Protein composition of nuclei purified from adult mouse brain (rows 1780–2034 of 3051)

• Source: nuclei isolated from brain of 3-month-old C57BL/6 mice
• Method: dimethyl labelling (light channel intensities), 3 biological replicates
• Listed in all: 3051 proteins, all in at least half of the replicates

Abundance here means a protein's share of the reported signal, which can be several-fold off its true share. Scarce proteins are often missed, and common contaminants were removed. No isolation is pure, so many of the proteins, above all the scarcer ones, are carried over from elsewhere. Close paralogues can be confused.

| Gene name | Name | Amount (ppm) | Detected in |
| --- | --- | --- | --- |
| Actn1 | Alpha-actinin-1 | 16 | 3/3 |
| Ppan | Suppressor of SWI4 1 homolog | 16 | 2/3 |
| Iqsec1 | IQ motif and SEC7 domain-containing protein 1 | 16 | 3/3 |
| Aifm1 | Apoptosis-inducing factor 1, mitochondrial | 16 | 3/3 |
| Brd3 | Bromodomain-containing protein 3 | 16 | 3/3 |
| Prkcg | Protein kinase C gamma type | 16 | 2/3 |
| Psmc1 | 26S proteasome regulatory subunit 4 | 16 | 3/3 |
| Sec11a | Signal peptidase complex catalytic subunit SEC11A | 16 | 2/3 |
| Clp1 | Polyribonucleotide 5'-hydroxyl-kinase Clp1 | 16 | 3/3 |
| Ermp1 | Endoplasmic reticulum metallopeptidase 1 | 16 | 2/3 |
| Snx15 | Sorting nexin-15 | 16 | 2/3 |
| Ppp1r7 | Protein phosphatase 1 regulatory subunit 7 | 16 | 3/3 |
| Psmd6 | 26S proteasome non-ATPase regulatory subunit 6 | 16 | 2/3 |
| Kcnab2 | Voltage-gated potassium channel subunit beta-2 | 16 | 3/3 |
| Sgta | Small glutamine-rich tetratricopeptide repeat-containing protein alpha | 16 | 2/3 |
| Rsl1d1 | Ribosomal L1 domain-containing protein 1 | 16 | 3/3 |
| Trp53i11 | Tumor protein p53-inducible protein 11 | 16 | 2/3 |
| Zmym3 | Zinc finger MYM-type protein 3 | 16 | 3/3 |
| Psma2 | Proteasome subunit alpha type-2 | 16 | 2/3 |
| Psma3 | Proteasome subunit alpha type-3 | 16 | 3/3 |
| Rcc2 | Protein RCC2 | 16 | 3/3 |
| Rab11b/Rab11a | Ras-related protein Rab-11B | 16 | 3/3 |
| Tomm70 | Mitochondrial import receptor subunit TOM70 | 16 | 3/3 |
| Gpatch1 | G patch domain-containing protein 1 | 16 | 3/3 |
| Dnajc7 | DnaJ homolog subfamily C member 7 | 16 | 3/3 |
| Gtf3c1 | General transcription factor 3C polypeptide 1 | 16 | 3/3 |
| Psmb2 | Proteasome subunit beta type-2 | 16 | 3/3 |
| Psmd5 | 26S proteasome non-ATPase regulatory subunit 5 | 16 | 3/3 |
| Zbtb18 | Zinc finger and BTB domain-containing protein 18 | 16 | 3/3 |
| Dhx29 | ATP-dependent RNA helicase DHX29 | 16 | 3/3 |
| Plcb1 | 1-phosphatidylinositol 4,5-bisphosphate phosphodiesterase beta-1 | 16 | 3/3 |
| Sec24c | SEC24 homolog C, COPII coat complex component | 16 | 2/3 |
| Satb2 | DNA-binding protein SATB2 | 16 | 3/3 |
| Clip2 | CAP-Gly domain-containing linker protein 2 | 16 | 2/3 |
| Cnksr2 | Connector enhancer of kinase suppressor of ras 2 | 15 | 2/3 |
| Hapln4 | Hyaluronan and proteoglycan link protein 4 | 15 | 3/3 |
| Cdk5 | Cyclin-dependent kinase 5 | 15 | 2/3 |
| Wdr36 | WD repeat domain 36 | 15 | 2/3 |
| Coro1c | Coronin-1C | 15 | 3/3 |
| Rab18 | Ras-related protein Rab-18 | 15 | 3/3 |
| Tle5 | TLE family member 5 | 15 | 3/3 |
| Rbm12b2 | RNA-binding protein 12B-B | 15 | 3/3 |
| Med10 | Mediator of RNA polymerase II transcription subunit 10 | 15 | 3/3 |
| Ccdc136 | Coiled-coil domain-containing protein 136 | 15 | 2/3 |
| Gpatch11 | G patch domain-containing protein 11 | 15 | 2/3 |
| Psmc2 | 26S proteasome regulatory subunit 7 | 15 | 3/3 |
| Ttc14 | Tetratricopeptide repeat protein 14 | 15 | 2/3 |
| Nktr | NK-tumor recognition protein | 15 | 2/3 |
| Tom1l2 | TOM1-like protein 2 | 15 | 3/3 |
| Gda | Guanine deaminase | 15 | 3/3 |
| Arfgap1 | ADP-ribosylation factor GTPase-activating protein 1 | 15 | 3/3 |
| Stub1 | E3 ubiquitin-protein ligase CHIP | 15 | 3/3 |
| Stau2 | Double-stranded RNA-binding protein Staufen homolog 2 | 15 | 3/3 |
| Manf | Mesencephalic astrocyte-derived neurotrophic factor | 15 | 2/3 |
| Smarcd2 | SWI/SNF-related matrix-associated actin-dependent regulator of chromatin subfamily D member 2 | 15 | 3/3 |
| Yars1 | Tyrosine--tRNA ligase, cytoplasmic | 15 | 3/3 |
| Nck2 | Cytoplasmic protein NCK2 | 15 | 2/3 |
| Psmb3 | Proteasome subunit beta type-3 | 15 | 3/3 |
| Cactin | Splicing factor Cactin | 15 | 3/3 |
| Txnrd1 | Thioredoxin reductase 1, cytoplasmic | 15 | 2/3 |
| Srpk1 | SRSF protein kinase 1 | 15 | 3/3 |
| Stt3a | Dolichyl-diphosphooligosaccharide--protein glycosyltransferase subunit STT3A | 15 | 2/3 |
| Banp | Protein BANP | 15 | 3/3 |
| Srr | Serine racemase | 15 | 3/3 |
| Tsen34 | tRNA-splicing endonuclease subunit Sen34 | 15 | 3/3 |
| Dynlrb1 | Dynein light chain roadblock-type 1 | 15 | 2/3 |
| Wdr1 | WD repeat-containing protein 1 | 15 | 2/3 |
| Chmp4b | Charged multivesicular body protein 4b | 15 | 3/3 |
| Med9 | Mediator of RNA polymerase II transcription subunit 9 | 15 | 3/3 |
| Arpc1a | Actin-related protein 2/3 complex subunit 1A | 15 | 3/3 |
| Rpf2 | Ribosome production factor 2 homolog | 15 | 3/3 |
| Mogs | Mannosyl-oligosaccharide glucosidase | 15 | 3/3 |
| Kifbp | KIF-binding protein | 15 | 3/3 |
| Taf1 | Transcription initiation factor TFIID subunit 1 | 15 | 3/3 |
| Psma1 | Proteasome subunit alpha type-1 | 15 | 2/3 |
| Enpp6 | Glycerophosphocholine cholinephosphodiesterase ENPP6 | 15 | 3/3 |
| Eif2s2 | Eukaryotic translation initiation factor 2 subunit 2 | 15 | 2/3 |
| Pex5l | PEX5-related protein | 15 | 3/3 |
| Slc4a1ap | Solute carrier family 4 (anion exchanger), member 1, adaptor protein | 15 | 3/3 |
| Ddah1 | N(G),N(G)-dimethylarginine dimethylaminohydrolase 1 | 15 | 2/3 |
| Mrgbp | MRG/MORF4L-binding protein | 14 | 2/3 |
| Phf20l1 | PHD finger protein 20-like protein 1 | 14 | 2/3 |
| Fam168b | Myelin-associated neurite-outgrowth inhibitor | 14 | 3/3 |
| Zbtb20 | Zinc finger and BTB domain-containing protein 20 | 14 | 2/3 |
| Ap3d1 | AP-3 complex subunit delta-1 | 14 | 2/3 |
| Znf318 | Zinc finger protein 318 | 14 | 3/3 |
| Hint3 | Adenosine 5'-monophosphoramidase HINT3 | 14 | 3/3 |
| Septin2 | Septin-2 | 14 | 3/3 |
| Ndufs5 | NADH dehydrogenase [ubiquinone] iron-sulfur protein 5 | 14 | 2/3 |
| Dgke | Diacylglycerol kinase epsilon | 14 | 3/3 |
| Btf3 | Transcription factor BTF3 | 14 | 3/3 |
| Naxd | ATP-dependent (S)-NAD(P)H-hydrate dehydratase | 14 | 2/3 |
| Nr2f2 | COUP transcription factor 2 | 14 | 3/3 |
| Gmfb/Gmfg | Glia maturation factor beta | 14 | 2/3 |
| Adpgk | ADP-dependent glucokinase | 14 | 2/3 |
| Ccnh | Cyclin-H | 14 | 3/3 |
| Ptk2 | Focal adhesion kinase 1 | 14 | 2/3 |
| Zc3h7b | Zinc finger CCCH type containing 7B | 14 | 3/3 |
| Rpl22l1 | Ribosomal protein eL22-like 1 | 14 | 2/3 |
| Kansl1 | KAT8 regulatory NSL complex subunit 1 | 14 | 2/3 |
| Atp6ap2 | Renin receptor | 14 | 3/3 |
| Ube2d2/Ube2d3/Ube2d2b | Ubiquitin-conjugating enzyme E2 D2 | 14 | 3/3 |
| Nptn | Neuroplastin | 14 | 3/3 |
| Cfdp1 | Craniofacial development protein 1 | 14 | 3/3 |
| Cxxc1 | CXXC-type zinc finger protein 1 | 14 | 3/3 |
| Hexb | Beta-hexosaminidase subunit beta | 14 | 2/3 |
| Cdkn2aip | CDKN2A-interacting protein | 14 | 3/3 |
| Usp34 | Ubiquitin carboxyl-terminal hydrolase 34 | 14 | 3/3 |
| Phf24 | PHD finger protein 24 | 14 | 3/3 |
| Prrc2b | Protein PRRC2B | 14 | 2/3 |
| Slc3a2 | Amino acid transporter heavy chain SLC3A2 | 14 | 3/3 |
| Kgd4 | Alpha-ketoglutarate dehydrogenase component 4 | 14 | 2/3 |
| Osbpl8 | Oxysterol-binding protein-related protein 8 | 14 | 2/3 |
| Asrgl1 | Isoaspartyl peptidase/L-asparaginase | 14 | 2/3 |
| Ptgr3 | Prostaglandin reductase-3 | 14 | 2/3 |
| Kmt2a | Histone-lysine N-methyltransferase 2A | 14 | 3/3 |
| Ilkap | Integrin-linked kinase-associated serine/threonine phosphatase 2C | 14 | 3/3 |
| Eloa | Elongin-A | 14 | 2/3 |
| Exosc4 | Exosome complex component RRP41 | 14 | 3/3 |
| Thap12 | 52 kDa repressor of the inhibitor of the protein kinase | 14 | 3/3 |
| Nmnat1 | Nicotinamide/nicotinic acid mononucleotide adenylyltransferase 1 | 14 | 3/3 |
| Gnl3l | Guanine nucleotide-binding protein-like 3-like protein | 14 | 3/3 |
| Arfgap2 | ADP-ribosylation factor GTPase-activating protein 2 | 14 | 3/3 |
| Epn1 | Epsin-1 | 14 | 2/3 |
| Drap1 | Dr1-associated corepressor | 13 | 3/3 |
| Rfc4 | Replication factor C subunit 4 | 13 | 2/3 |
| Polr1c | DNA-directed RNA polymerases I and III subunit RPAC1 | 13 | 2/3 |
| Pcca | Propionyl-CoA carboxylase alpha chain, mitochondrial | 13 | 2/3 |
| Tent4b | Terminal nucleotidyltransferase 4B | 13 | 2/3 |
| Kat7 | Histone acetyltransferase KAT7 | 13 | 2/3 |
| Elp1 | Elongator complex protein 1 | 13 | 3/3 |
| Ythdf3 | YTH domain-containing family protein 3 | 13 | 2/3 |
| Acot9 | Acyl-coenzyme A thioesterase 9, mitochondrial | 13 | 2/3 |
| Camlg | Guided entry of tail-anchored proteins factor CAMLG | 13 | 3/3 |
| Nenf | Neudesin | 13 | 3/3 |
| Dync1li2 | Cytoplasmic dynein 1 light intermediate chain 2 | 13 | 3/3 |
| Clu | Clusterin | 13 | 3/3 |
| Sv2a | Synaptic vesicle glycoprotein 2A | 13 | 2/3 |
| Dgcr8 | Microprocessor complex subunit DGCR8 | 13 | 3/3 |
| RO60 | RNA-binding protein Ro60 | 13 | 2/3 |
| Psmc4 | 26S proteasome regulatory subunit 6B | 13 | 3/3 |
| Bicra | BRD4-interacting chromatin-remodeling complex-associated protein | 13 | 3/3 |
| Med19 | Mediator of RNA polymerase II transcription subunit 19 | 13 | 3/3 |
| Ap1g1 | AP-1 complex subunit gamma-1 | 13 | 3/3 |
| Chn2 | Beta-chimaerin | 13 | 3/3 |
| Med30 | Mediator of RNA polymerase II transcription subunit 30 | 13 | 2/3 |
| Prrc2a | Protein PRRC2A | 13 | 2/3 |
| Hdhd2 | Haloacid dehalogenase-like hydrolase domain-containing protein 2 | 13 | 3/3 |
| Znf346 | Zinc finger protein 346 | 13 | 3/3 |
| Sun1 | SUN domain-containing protein 1 | 13 | 3/3 |
| Abr | Active breakpoint cluster region-related protein | 13 | 3/3 |
| Dnajc10 | DnaJ homolog subfamily C member 10 | 13 | 3/3 |
| Cnpy2 | Protein canopy homolog 2 | 13 | 3/3 |
| Pbrm1 | Protein polybromo-1 | 13 | 3/3 |
| Syne2 | Nesprin-2 | 13 | 3/3 |
| Rnmt | mRNA cap guanine-N(7) methyltransferase | 13 | 3/3 |
| Itih3 | Inter-alpha-trypsin inhibitor heavy chain H3 | 13 | 2/3 |
| Stim1 | Stromal interaction molecule 1 | 13 | 3/3 |
| Med25 | Mediator of RNA polymerase II transcription subunit 25 | 13 | 3/3 |
| Dpysl3 | Dihydropyrimidinase-related protein 3 | 13 | 2/3 |
| Mapk8 | Mitogen-activated protein kinase 8 | 13 | 3/3 |
| Prkcb | Protein kinase C beta type | 13 | 3/3 |
| Strn3 | Striatin-3 | 13 | 3/3 |
| Gabarapl2 | Gamma-aminobutyric acid receptor-associated protein-like 2 | 13 | 3/3 |
| Mapre1 | Microtubule-associated protein RP/EB family member 1 | 13 | 2/3 |
| Ranbp3 | Ran-binding protein 3 | 13 | 3/3 |
| Rph3a | Rabphilin-3A | 13 | 2/3 |
| Usp48 | Ubiquitin carboxyl-terminal hydrolase 48 | 12 | 2/3 |
| Pex19 | Peroxisomal biogenesis factor 19 | 12 | 3/3 |
| Arl6ip4 | ADP-ribosylation factor-like protein 6-interacting protein 4 | 12 | 2/3 |
| Mtpn | Myotrophin | 12 | 2/3 |
| Fhip1a | FHF complex subunit HOOK-interacting protein 1A | 12 | 2/3 |
| Cd47 | Leukocyte surface antigen CD47 | 12 | 2/3 |
| Scaf11 | SR-related CTD-associated factor 11 | 12 | 3/3 |
| Tuba8 | Tubulin alpha-8 chain | 12 | 2/3 |
| Gabpb1 | GA-binding protein subunit beta-1 | 12 | 3/3 |
| Gps2 | G protein pathway suppressor 2 | 12 | 2/3 |
| Pgrmc2 | Membrane-associated progesterone receptor component 2 | 12 | 3/3 |
| Heatr1 | HEAT repeat-containing protein 1 | 12 | 3/3 |
| Stambp | STAM-binding protein | 12 | 2/3 |
| Rrs1 | Ribosome biogenesis regulatory protein homolog | 12 | 3/3 |
| Fbxo2 | F-box only protein 2 | 12 | 3/3 |
| Wdr26 | WD repeat-containing protein 26 | 12 | 3/3 |
| Fasn | Fatty acid synthase | 12 | 3/3 |
| Taf5l | TAF5-like RNA polymerase II p300/CBP-associated factor-associated factor 65 kDa subunit 5L | 12 | 3/3 |
| Smn1 | Survival motor neuron protein | 12 | 2/3 |
| Srrm4 | Serine/arginine repetitive matrix protein 4 | 12 | 3/3 |
| Lman1 | Protein ERGIC-53 | 12 | 2/3 |
| Pin1 | Peptidyl-prolyl cis-trans isomerase NIMA-interacting 1 | 12 | 2/3 |
| Psmd8 | 26S proteasome non-ATPase regulatory subunit 8 | 12 | 2/3 |
| Bcl7b | B-cell CLL/lymphoma 7 protein family member B | 12 | 3/3 |
| Ythdf2 | YTH domain-containing family protein 2 | 12 | 3/3 |
| Vps26b | Vacuolar protein sorting-associated protein 26B | 12 | 2/3 |
| Armc8 | Armadillo repeat-containing protein 8 | 12 | 3/3 |
| Emd | Emerin | 12 | 2/3 |
| Bsg | Basigin | 12 | 3/3 |
| Aldh1l1 | Cytosolic 10-formyltetrahydrofolate dehydrogenase | 12 | 2/3 |
| Taf7 | Transcription initiation factor TFIID subunit 7 | 12 | 3/3 |
| Abce1 | ATP-binding cassette sub-family E member 1 | 12 | 3/3 |
| Psmc6 | 26S proteasome regulatory subunit 10B | 12 | 3/3 |
| Dmxl2 | DmX-like protein 2 | 12 | 2/3 |
| Dnttip2 | Deoxynucleotidyltransferase terminal-interacting protein 2 | 12 | 2/3 |
| Ccdc97 | Coiled-coil domain-containing protein 97 | 12 | 3/3 |
| Coro2a | Coronin-2A | 12 | 2/3 |
| Rai1 | Retinoic acid-induced protein 1 | 12 | 3/3 |
| Dbn1 | Drebrin | 12 | 3/3 |
| Sdf2 | Stromal cell-derived factor 2 | 12 | 2/3 |
| Ncoa1 | Nuclear receptor coactivator 1 | 12 | 2/3 |
| Snx27 | Sorting nexin-27 | 12 | 3/3 |
| Pafah1b2 | Platelet-activating factor acetylhydrolase IB subunit alpha2 | 12 | 3/3 |
| Ssbp2/Ssbp3 | Single-stranded DNA-binding protein 2 | 11 | 3/3 |
| Abca2 | ATP-binding cassette sub-family A member 2 | 11 | 2/3 |
| Rock2 | Rho-associated protein kinase 2 | 11 | 2/3 |
| Pdp1 | [Pyruvate dehydrogenase [acetyl-transferring]]-phosphatase 1, mitochondrial | 11 | 2/3 |
| Ube2v1/Ube2v2 | Ubiquitin-conjugating enzyme E2 variant 1 | 11 | 2/3 |
| Med20 | Mediator of RNA polymerase II transcription subunit 20 | 11 | 3/3 |
| Rere | Arginine-glutamic acid dipeptide repeats protein | 11 | 2/3 |
| Cyld | Ubiquitin carboxyl-terminal hydrolase CYLD | 11 | 2/3 |
| Bptf | Bromodomain PHD finger transcription factor | 11 | 2/3 |
| Znf536 | Zinc finger protein 536 | 11 | 2/3 |
| Pcsk1n | ProSAAS | 11 | 3/3 |
| Akr1a1 | Aldo-keto reductase family 1 member A1 | 11 | 3/3 |
| Adap1 | ArfGAP with dual PH domains 1 | 11 | 3/3 |
| Ndufb4 | NADH dehydrogenase [ubiquinone] 1 beta subcomplex subunit 4 | 11 | 3/3 |
| Ahsa1 | Activator of 90 kDa heat shock protein ATPase homolog 1 | 11 | 3/3 |
| Strn4 | Striatin-4 | 11 | 3/3 |
| Actr6 | Actin-related protein 6 | 11 | 3/3 |
| Emc7 | Endoplasmic reticulum membrane protein complex subunit 7 | 11 | 3/3 |
| Topbp1 | DNA topoisomerase 2-binding protein 1 | 11 | 2/3 |
| Tfcp2 | Alpha-globin transcription factor CP2 | 11 | 3/3 |
| Prxl2b | Prostamide/prostaglandin F synthase | 11 | 3/3 |
| Apoo | MICOS complex subunit Mic26 | 11 | 3/3 |
| Htra2 | Serine protease HTRA2, mitochondrial | 11 | 2/3 |
| Rpa1 | Replication protein A 70 kDa DNA-binding subunit | 11 | 2/3 |
| Csrp1 | Cysteine and glycine-rich protein 1 | 11 | 2/3 |
| Trnt1 | CCA tRNA nucleotidyltransferase 1, mitochondrial | 11 | 3/3 |
| Dgkz | Diacylglycerol kinase zeta | 11 | 3/3 |
| Emc3 | ER membrane protein complex subunit 3 | 11 | 2/3 |
| Timm9 | Mitochondrial import inner membrane translocase subunit Tim9 | 11 | 3/3 |
| Cnot11 | CCR4-NOT transcription complex subunit 11 | 11 | 3/3 |
| Ppp2r5e | Serine/threonine-protein phosphatase 2A 56 kDa regulatory subunit epsilon isoform | 11 | 2/3 |
| Mrpl46 | Large ribosomal subunit protein mL46 | 11 | 3/3 |
| Ppm1h | Protein phosphatase 1H | 11 | 2/3 |
| Ndufb5 | NADH dehydrogenase [ubiquinone] 1 beta subcomplex subunit 5, mitochondrial | 11 | 3/3 |
| Epc2 | Enhancer of polycomb homolog 2 | 11 | 3/3 |
| Irf2bpl | Probable E3 ubiquitin-protein ligase IRF2BPL | 11 | 3/3 |
| Ranbp6 | Ran-binding protein 6 | 11 | 3/3 |
| Cbll1 | E3 ubiquitin-protein ligase Hakai | 11 | 3/3 |
| Gde1 | Glycerophosphodiester phosphodiesterase 1 | 11 | 2/3 |
| Ndufs7 | NADH dehydrogenase [ubiquinone] iron-sulfur protein 7, mitochondrial | 11 | 3/3 |
| Epb41l2 | Band 4.1-like protein 2 | 11 | 3/3 |
| Ero1a | ERO1-like protein alpha | 11 | 2/3 |
| Mpst | 3-mercaptopyruvate sulfurtransferase | 11 | 3/3 |
| Crtc1 | CREB-regulated transcription coactivator 1 | 11 | 3/3 |
| Pde4d | 3',5'-cyclic-AMP phosphodiesterase 4D | 11 | 2/3 |